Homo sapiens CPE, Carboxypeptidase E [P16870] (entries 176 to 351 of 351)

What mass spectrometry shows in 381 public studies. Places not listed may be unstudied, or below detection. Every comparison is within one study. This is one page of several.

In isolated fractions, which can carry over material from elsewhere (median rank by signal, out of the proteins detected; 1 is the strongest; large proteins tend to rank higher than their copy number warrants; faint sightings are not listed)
• urine, extracellular vesicles; #240 of 1700 (5 studies, 150 to 320)
• amniotic epithelial cells, culture medium; #180 of 890 (1 study)
• amniotic mesenchymal stem cells, culture medium; #190 of 970 (1 study)
• BxPC-3 cells, culture medium; #340 of 2600 (1 study)
• nasal epithelial cells, mucus; #430 of 4000 (1 study)
• adipose-derived mesenchymal stromal cells, culture medium; #210 of 870 (4 studies, 110 to 850)
• lung cancer cell lines, culture medium; #460 of 4100 (1 study)
• adipose-derived stem cells, culture medium; #190 of 700 (1 study)
• HEK293T cells, extracellular vesicles; #420 of 3400 (2 studies, 320 to 510)
• NBL-S cells, plasma membrane; #540 of 4800 (1 study)
• stem cells from human exfoliated deciduous teeth, culture medium; #360 of 2100 (1 study)
• LN-308 cells, culture medium; #260 of 1100 (1 study)
• MDA-MB-231 cells, culture medium; #420 of 2700 (3 studies, 400 to 460)
• breast cancer cell lines, culture medium; #310 of 1500 (1 study)
• PANC-1 cells, culture medium; #290 of 1200 (1 study)
• MIA PaCa-2 cells, culture medium; #360 of 1900 (2 studies, 110 to 600)
• neuroblastoma tumoroids, culture medium; #330 of 1200 (1 study)
• colorectal cancer organoids, culture medium; #600 of 3700 (1 study)
• myotubes, culture medium; #560 of 2500 (1 study)
• angular gyrus, Sarkosyl-soluble fraction; #720 of 4000 (1 study)
• cerebral cortex, synaptoneurosomes; #840 of 5400 (1 study)
• bronchial epithelial cells, mucus; #720 of 4000 (1 study)
• angular gyrus, sarkosyl-insoluble fraction; #1000 of 7500 (1 study)
• HCT116 cells, extracellular vesicles; #510 of 1800 (1 study)
• spinal cord, synaptoneurosomes; #900 of 5500 (1 study)
• iPSC-derived cortical neurons, insoluble fraction; #700 of 3200 (1 study)
• cancer-associated fibroblasts, culture medium; #850 of 4100 (1 study)
• Caco-2 cells, culture medium; #640 of 2200 (1 study)
• neuroblastoma xenograft, plasma membrane; #960 of 4300 (1 study)
• colorectal cancer cell lines, culture medium; #1100 of 4100 (1 study)
• NGP cells, plasma membrane; #1400 of 5500 (1 study)

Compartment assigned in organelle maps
• nucleus (UniProt gives cytoplasmic vesicle and secretory vesicle); NCI-H1568 cells, NCI-H727 cells
• Golgi apparatus, including endosome and lysosome (UniProt gives cytoplasmic vesicle and secretory vesicle); MCF7 cells

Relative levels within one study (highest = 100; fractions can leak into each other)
• prostate cancer cell lines 100, biliary tract cancer cell lines 59, autonomic ganglia cancer cell lines 25, lung cancer cell lines 20, down to haematopoietic and lymphoid cancer cell lines 8
• HCC1569 cells 100, SK-BR-3 cells 31, HCC70 cells 26, BT-549 cells 19, down to MCF7 cells 14
• HCC1419 cells 100, T47D cells 15, MCF7 cells 13, BT-20 cells 11, down to CAL-51 cells 9
• embryoid bodies 100, foreskin fibroblasts 37, embryonic stem cells 34
• adipose-derived mesenchymal stromal cells culture medium 100, dermal fibroblasts culture medium 34, adipose-derived mesenchymal stromal cells extracellular vesicles 1
• TT cells 100, COR-L24 cells 3, KYSE-270 cells 1
• SNU-387 cells 100, HepG2 cells 73, HuH-6 cells 46, SNU-182 cells 34, down to PLC/PRF/5 cells 3
• lung cancer cell lines culture medium 100, cancer-associated fibroblasts culture medium 56, colorectal cancer cell lines culture medium 46, pancreatic cancer cell lines culture medium 37
• SNU-387 cells 100, HepG2 cells 74, Huh-6 cells 47, SNU-182 cells 34, down to PH5CH-LTm cells 1
• NCI-H1437 cells culture medium 100, NCI-H1975 cells culture medium 3, NCI-H23 cells culture medium 2

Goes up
• 22Rv1 prostate cancer cells vs benign RWPE-1 cells, both in MEM — human 22Rv1 prostate cancer cells vs human RWPE-1 benign prostate epithelial cells — quantified only in 22Rv1 (n=3)
• actinomycin D + nutlin-3a vs untreated — human A549 lung carcinoma cells (lysate) — 8× (n=3)
• about 26 weeks vs about 20 weeks of gestation — albumin-depleted amniotic fluid from pregnant women — 1.4× (n=7)
• about 31-33 weeks vs about 20 weeks of gestation — albumin-depleted amniotic fluid from pregnant women — 1.7× (n=7)
• 3D culture vs 2D culture — human C3A hepatocellular carcinoma cells — 2.5× (n=3)
• day 43 vs day 0 of differentiation — human cerebral organoids derived from stem cells — 1.8× (n=4)
• day 70 vs day 0 of differentiation — human cerebral organoids derived from stem cells — 2.1× (n=4)
• day 120 vs day 0 of differentiation — human cerebral organoids derived from stem cells — 2.2× (n=4)
• goblet cells vs stem cells — goblet cells of human colon organoids grown in vitro vs stem cells of human colon organoids grown in vitro — 1.6× (n=3)
• cortical organoids (IDMA medium) vs undifferentiated iPSCs — 10-week cortical organoids differentiated from human induced pluripotent stem cells vs human induced pluripotent stem cells (UCLiOO017-A-1 line) — quantified only in IDMA organoid (n=3)
• cortical organoids (BrainPhys medium) vs undifferentiated iPSCs — 10-week cortical organoids differentiated from human induced pluripotent stem cells vs human induced pluripotent stem cells (UCLiOO017-A-1 line) — quantified only in BrainPhys organoid (n=3)
• 14 days of differentiation (PBS) vs undifferentiated — human neural stem cells differentiated in culture for 14 days vs human neural stem cells in culture — 5.3× (n=3)
• embryoid bodies vs iPSCs — embryoid bodies differentiated from human hi12 iPSCs vs human hi12 induced pluripotent stem cells — 4.7× (n=3)
• embryoid body differentiation vs undifferentiated stem cells — embryoid bodies differentiated from human H9 embryonic stem cells vs human H9 embryonic stem cells — 1.6× (n=3)
• embryoid body differentiation vs undifferentiated stem cells — embryoid bodies differentiated from human HS980 embryonic stem cells vs human HS980 embryonic stem cells — 2.9× (n=3)
• chronic heat stress 39 °C for 4 days vs 37 °C, wild type — human HEK293T cells — 2.1× (n=3)
• chronic heat stress 39 °C for 1 day vs 37 °C, Hsp90α knockout — human HEK293T cells — 1.7× (n=3)
• chronic heat stress 39 °C for 4 days vs 37 °C, Hsp90α knockout — human HEK293T cells — 1.6× (n=3)
• chronic heat stress 39 °C for 4 days vs 37 °C, Hsp90β knockout — human HEK293T cells — 1.6× (n=3)
• NDUFAF1 knockout vs wild type — human HEK293T cells — 1.6× (n=3)
• elesclomol with CuCl2 vs vehicle (DMSO) — human HT-1080 fibrosarcoma cells — 1.4× (n=3)
• RSL3 vs vehicle (DMSO) — human HT-1080 fibrosarcoma cells — 1.4× (n=3)
• PHD2 and GSTP1 double knockout vs control — human HT29 colorectal cancer cells — 1.8× (n=3)
• 10 mM FAC vs untreated — human Huh7 hepatoma cells — 1.6× (n=4)
• 10 mM FAC with copper vs untreated — human Huh7 hepatoma cells — 1.7× (n=4)
• Ngn2-induced neurons (18 days) vs hiPSCs — human hiPSC-derived Ngn2-induced neurons vs human hiPSCs — 3.2× (n=2)
• differentiation time point 10 vs time point 1 — human iPSC-derived NGN2-induced glutamatergic neurons — 13× (n=2)
• day 1 vs day 0 of neuronal differentiation — H9 human embryonic stem cells differentiating into induced neurons by NGN2 induction — 1.8× (n=2)
• day 2 vs day 0 of neuronal differentiation — H9 human embryonic stem cells differentiating into induced neurons by NGN2 induction — 3.2× (n=2)
• day 4 vs day 0 of neuronal differentiation — H9 human embryonic stem cells differentiating into induced neurons by NGN2 induction — 7.1× (n=2)
• day 6 vs day 0 of neuronal differentiation — H9 human embryonic stem cells differentiating into induced neurons by NGN2 induction — 9.6× (n=2); this study has 3 more such comparisons
• 9 days of differentiation vs undifferentiated iPSCs — human iPSC-derived NGN2-induced glial-free excitatory neurons (igNeurons) differentiated from iPSCs — 570× (n=3)
• day 40 neurons vs undifferentiated iPSCs — human iPSC-derived NGN2-induced glial-free excitatory neurons (igNeurons) differentiated from iPSCs — 260× (n=3)
• day 7 of neuronal induction vs undifferentiated iPSCs — human iPSC-derived cells carrying doxycycline-inducible NGN2, cultured feeder-free — 80× (n=3)
• day 14 of neuronal induction vs undifferentiated iPSCs — human iPSC-derived cells carrying doxycycline-inducible NGN2, cultured feeder-free — 96× (n=3)
• day 17 of differentiation vs day 0 — human induced pluripotent stem cells differentiated into keratinocytes in culture — 5× (n=5)
• day 3 of neuronal differentiation vs undifferentiated iPSCs — human KOLF2.1J iPSCs differentiated into neurons in culture — 3.1× (n=5)
• day 7 of neuronal differentiation vs undifferentiated iPSCs — human KOLF2.1J iPSCs differentiated into neurons in culture — 33× (n=5)
• day 10 of neuronal differentiation vs undifferentiated iPSCs — human KOLF2.1J iPSCs differentiated into neurons in culture — 70× (n=5)
• day 14 of neuronal differentiation vs undifferentiated iPSCs — human KOLF2.1J iPSCs differentiated into neurons in culture — 76× (n=5); this study has 2 more such comparisons
• day 4 of differentiation vs day 0 iPSCs — human Ff-I01 iPSCs differentiated into hepatocyte-like cells in 2D culture — 3.1× (n=2)
• day 7 of differentiation vs day 0 iPSCs — human Ff-I01 iPSCs differentiated into hepatocyte-like cells in 2D culture — 6.3× (n=3)
• day 9 of differentiation vs day 0 iPSCs — human Ff-I01 iPSCs differentiated into hepatocyte-like cells in 2D culture — 3.7× (n=3)
• day 11 of differentiation vs day 0 iPSCs — human Ff-I01 iPSCs differentiated into hepatocyte-like cells in 2D culture — 4.7× (n=3); this study has 3 more such comparisons
• day 15 of differentiation vs day 0, wild type — human LUHMES cells differentiated towards neurons in culture — quantified only in WT day 15 (n=3)
• large cell neuroendocrine carcinoma vs adenocarcinoma — early-stage non-small cell lung cancer tumours — 1.9× (n=10)
• FGF2 (24 h) vs control — human MCF-7 breast cancer cells — quantified only in FGF2 24 h (n=3)
• FGF4 (24 h) vs control — human MCF-7 breast cancer cells — quantified only in FGF4 24 h (n=3)
• long-term estrogen deprivation vs parental regular medium — human MCF7 breast cancer cells — 5.7× (n=3)
• differentiation time point 10 vs time point 1 — human iPSC-derived patterned motor neurons — 4.7× (n=2)
• TGFb1 (20 ng/ml, 5 h) vs untreated, both with control siRNA — conditioned medium of immortalized Duchenne muscular dystrophy human myotubes — 2.8× (n=3)
• ALKAL2 with lorlatinib vs ALKAL2 alone, 24 h — human NB1 neuroblastoma cells — 1.7× (n=2)
• crenolanib vs PDGFB — conditioned medium of human pancreatic stellate cells — 1.6× (n=3)
• compound T (48 h) vs DMSO — human PC3 cells — 2× (n=3)
• day 3 vs day 0 of neuronal induction, 2D culture — human ReNcell neural stem cells differentiated into neurons — 2.2× (n=2)
• day 8 vs day 0 of neuronal induction, 2D culture — human ReNcell neural stem cells differentiated into neurons — 3.3× (n=2)
• day 18 vs day 0 of neuronal induction, 2D culture — human ReNcell neural stem cells differentiated into neurons — 4.9× (n=2)
• day 3 vs day 0 of neuronal induction, 3D culture — human ReNcell neural stem cells differentiated into neurons — 1.7× (n=2); this study has 2 more such comparisons
• retinoic acid (7 days) vs vehicle — human SH-SY5Y neuroblastoma cells — quantified only in RA 7 d (n=3)
• differentiated vs undifferentiated, wild type — human SH-SY5Y neuroblastoma cells — 6× (n=3)
• retinoic acid in 10% FBS for 6 days vs undifferentiated — human SH-SY5Y neuroblastoma cells — 4.3× (n=3)
• retinoic acid then retinoic acid plus TPA in 10% FBS for 6 days vs undifferentiated — human SH-SY5Y neuroblastoma cells — 4.8× (n=3)
• retinoic acid in 3% FBS for 6 days vs undifferentiated — human SH-SY5Y neuroblastoma cells — 4.5× (n=3)
• retinoic acid then retinoic acid plus TPA in 3% FBS for 6 days vs undifferentiated — human SH-SY5Y neuroblastoma cells — 6.4× (n=3)
• abrocitinib 4 weeks vs before treatment, lesional skin — skin tape strips from adults with moderate-to-severe atopic dermatitis, abrocitinib arm — 4.9× (n=11)
• temozolomide for 3 days vs untreated — human U251 glioblastoma cells under continuous temozolomide treatment — 2.3× (n=5)
• temozolomide for 6 days vs untreated — human U251 glioblastoma cells under continuous temozolomide treatment — 5.2× (n=5)
• temozolomide for 10 days vs untreated — human U251 glioblastoma cells under continuous temozolomide treatment — 2.8× (n=5)
• temozolomide for 13 days vs untreated — human U251 glioblastoma cells under continuous temozolomide treatment — 3.3× (n=5)
• 1 nM R1881 for 28 h vs DMSO — human VCaP prostate cancer cells after 2 days in hormone-deprived medium — 1.9× (n=3)
• GRASP55 knockout vs wild type — secreted proteins in culture medium of human WI-26 fibroblasts — 2× (n=4)

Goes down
• PeS-9 (4 µM, 48 h) vs DMSO vehicle — human 22Rv1 prostate cancer cells — 1.9× (n=3)
• nsp15 H235A EndoU mutant vs wild-type SARS-CoV-2 (72 h) — human stem cell-derived lung alveolar type II epithelial cells — 1.6× (n=3)
• nsp15 K290A EndoU mutant vs wild-type SARS-CoV-2 (72 h) — human stem cell-derived lung alveolar type II epithelial cells — 2× (n=3)
• CHIR99021 plus IFN-gamma vs untreated — concentrated conditioned medium of human bone marrow-derived multipotent stromal cells cultured in serum-free medium — 2× (n=4)
• prototypic OROV BeAn infection vs mock — brain organoids derived from human induced pluripotent stem cells — 4.8× (n=3)
• novel reassortant OROV infection vs mock — brain organoids derived from human induced pluripotent stem cells — 5.5× (n=3)
• triple-negative breast tumor vs matched adjacent non-tumor tissue — surgically resected breast tissue from patients with triple-negative breast cancer — 2.2× (n=9)
• 1% blood spike-in vs no blood — cerebrospinal fluid from human donors — 1.7× (n=4)
• colorectal cancer tumor vs adjacent normal tissue — colon tissue from colorectal cancer patients — 1.7× (n=45)
• leader vs follower subpopulation — conditioned medium of human H1299 leader subpopulation cells vs conditioned medium of human H1299 follower subpopulation cells — 3.2× (n=4)
• neoplastic parenchyma vs histologically healthy acinar parenchyma — microdissected parenchymal regions of pancreas from pancreatic ductal adenocarcinoma patients — 3.6× (n=9)
• BI03058451 (1 µM, 24 h) vs DMSO — human HEK293 cells — 1.7× (n=3)
• cycloheximide (100 µg/ml, 24 h) vs DMSO — human HEK293 cells — 1.6× (n=3)
• CC-885 (1 µM, 24 h) vs DMSO — human HEK293 cells — 1.6× (n=3)
• hypoxia (1% O2, 1 week) vs normoxia (21% O2) — human HEK293 wild-type cells — 2.9× (n=3)
• doxycycline-induced SPG7 E409Q vs uninduced (DMSO) — human HEK cells with inducible His-tagged SPG7 — 1.7× (n=5)
• TSPAN2 overexpression vs CD63 overexpression — extracellular vesicles from human HEK-293T cells — 1.7× (n=3)
• TSPAN3 overexpression vs CD63 overexpression — extracellular vesicles from human HEK-293T cells — 1.6× (n=3)
• 10 µM tebufenpyrad vs DMSO solvent control, 24 h — culture medium of differentiated human HepaRG cells — 3.4× (n=3)
• HNF4A DNA-binding domain deletion vs wild type, at day 16 — immature hepatocytes (day 16 of differentiation) derived from human embryonic stem cells — quantified only in Day 16 WT (n=4)
• day 21 vs day 15 of differentiation — human iPSC-derived NGN2-induced glial-free excitatory neurons (igNeurons) differentiated from iPSCs — 1.6× (n=3)
• Crohn's disease vs healthy control — intestinal biopsies (ileum or colon) from newly diagnosed, treatment-naive patients and healthy controls — 1.9× (n=67)
• HSV-1 (MOI 1, 5 days) vs mock infection — human iPSC-derived (KOLF2.1J) neurons differentiated for 21 days — 1.6× (n=3)
• TGF-β1 (48 h) vs untreated — culture medium of human kidney PDGFRβ+ mesenchymal cells — 1.5× (n=3)
• TGF-β1 (72 h) vs untreated — culture medium of human kidney PDGFRβ+ mesenchymal cells — 1.7× (n=3)
• compound T (48 h) vs DMSO — human LNCaP cells — 1.7× (n=3)
• co-culture with neural progenitor cells vs spheroids alone — human MCF-7 breast cancer cells FACS-sorted from 3D spheroids — 1.5× (n=4)
• WEHI-092 (10 µM, 24 h) vs DMSO — human MDA-MB-231 breast cancer cells — 1.7× (n=5)
• WEHI-092 (24 h) vs DMSO — human MDA-MB-231 breast cancer cells — 1.7× (n=5)
• ALKAL2 (24 h) vs untreated — human NB1 neuroblastoma cells — 1.4× (n=2)
• IFN-γ (24 h) vs no IFN-γ, both with negative control siRNA — human NCI-H1944 lung adenocarcinoma cells — 1.3× (n=3)
• IFN-γ (24 h) vs no IFN-γ, both with PTP4A1 siRNA — human NCI-H1944 lung adenocarcinoma cells — 1.3× (n=3)
• day 59 duct-like organoids vs day 13 pancreatic progenitors — pancreatic cells differentiated in vitro from human embryonic stem cell line HUES8 — 3.4× (n=3)
• 12 h after enzymatic dissociation vs undissociated monolayer — human induced pluripotent stem cell-derived retinal pigment epithelium monolayers — 2.2× (n=3)
• 48 h after enzymatic dissociation vs undissociated monolayer — human induced pluripotent stem cell-derived retinal pigment epithelium monolayers — 3× (n=3)
• heterozygous USP7 knockout vs wild type, differentiated — human SH-SY5Y neuroblastoma cells — 2.3× (n=3)
• VZV infection (48 h) vs uninfected — human SK-N-BE2 neuroblastoma cells — 2× (n=12)
• VZV infection (22 h) vs uninfected — human SK-N-BE2 neuroblastoma cells — 1.6× (n=4)
• MVA infection (4 h) vs mock-infected (4 h) — PMA-differentiated human THP-1 macrophages — 4.8× (n=2)
• MVA infection (12 h) vs mock-infected (12 h) — PMA-differentiated human THP-1 macrophages — 6.6× (n=2)
• MVA infection with cytosine arabinoside (12 h) vs mock-infected (12 h) — PMA-differentiated human THP-1 macrophages — 5.9× (n=2)
• heat-inactivated MVA (12 h) vs mock-infected (12 h) — PMA-differentiated human THP-1 macrophages — 1.8× (n=2)
• CKD stage 3 vs healthy controls — urine of adult people — 3.5× (n=6)
• CKD stage 5 vs healthy controls — urine of adult people — 14× (n=6)
• CKD stage 5 vs CKD stage 1 — urine of adult people — 9.9× (n=9)
• proliferative diabetic retinopathy vs idiopathic epiretinal membrane — vitreous humor of patients undergoing vitrectomy, depleted of abundant proteins — 3.3× (n=4)
• proliferative diabetic retinopathy vs age-related macular degeneration — vitreous humor of patients undergoing vitrectomy, depleted of abundant proteins — 2.8× (n=3)

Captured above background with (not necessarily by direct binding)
• nanoparticle set B enrichment vs no nanoparticles — human cerebrospinal fluid peptides in the flow-through of mixed-mode anion exchange glycopeptide enrichment — 7.2× (n=2)
• biotinylated glycoproteins vs non-biotinylated background, parental cells — culture medium of human 293T cells — 430× (n=4)
• biotinylated glycoproteins vs non-biotinylated background, TECPR2 mutant cells — culture medium of human 293T cells — 470× (n=4)
• Ac4GalNAz-labelled pull-down vs vehicle (DMSO) pull-down — streptavidin pull-downs of newly synthesized extracellular matrix proteins from human NCI-H358 lung carcinoma cell tumoroids — quantified only in tumoroid Ac4GalNAz (n=4)

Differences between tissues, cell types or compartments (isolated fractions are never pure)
• density fraction 4 (endo-lysosomal-enriched EVs) vs fraction 1 (plasma membrane-enriched EVs) — extracellular vesicles isolated by density gradient from postmortem brain tissue of individuals with Alzheimer's disease — 2.5× higher (n=8)
• density fraction 7 (mitochondria-enriched EVs) vs fraction 4 (endo-lysosomal-enriched EVs) — extracellular vesicles isolated by density gradient from postmortem brain tissue of individuals with Alzheimer's disease — 2.3× lower (n=8)
• CAF secretome vs colorectal cancer cell secretome — Homo sapiens culture medium — 1.4× higher (n=9)
• isolated cerebral vessels vs bulk cortical tissue — cortical brain tissue of healthy adult humans — 2.1× lower (n=4)
• hSYN1::dTomato+ neurons vs SOX2::EGFP+ progenitors at day 40 — Homo sapiens — 2× higher (n=3)
• hSYN1::dTomato+ neurons vs SOX2::EGFP+ progenitors at day 60 — Homo sapiens — 2.1× higher (n=3)
• hSYN1::dTomato+ neurons vs SOX2::EGFP+ progenitors at day 90 — Homo sapiens — 1.4× higher (n=3)
• hSYN1::dTomato+ neurons vs SOX2::EGFP+ progenitors at day 120 — Homo sapiens — 2× higher (n=3)
• islets vs exocrine tissue, non-pregnant — Homo sapiens — 56× higher (n=6)
• tumor cell compartment vs stroma compartment, primary tumor — Homo sapiens — 8.2× higher (n=12)
• white matter vs cortex in control brain — laser-microdissected formalin-fixed post-mortem human brain tissue — 3.3× lower (n=3)